Drosophila melanogaster UDP-glycosyltransferase family 37 member C2, isoform A (Ugt37C2)

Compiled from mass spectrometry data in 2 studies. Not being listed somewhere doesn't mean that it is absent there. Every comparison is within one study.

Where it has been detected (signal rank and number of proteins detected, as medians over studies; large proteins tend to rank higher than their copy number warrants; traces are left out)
• larva | #1700 of 5100 (2 studies, 1600 to 1800)
• prepupa | #3700 of 6900 (1 study)

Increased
• whole third instar Drosophila melanogaster larvae | heterozygous dilp1 mutation vs mtDNA mutator alone | 2x (n=4)
• whole third instar Drosophila melanogaster larvae | heterozygous tim14 mutation vs mtDNA mutator alone | 1.7x (n=4)

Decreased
• whole third instar Drosophila melanogaster larvae | POLγ exonuclease-deficient mtDNA mutator vs tamas wild-type control | 2.2x (n=4)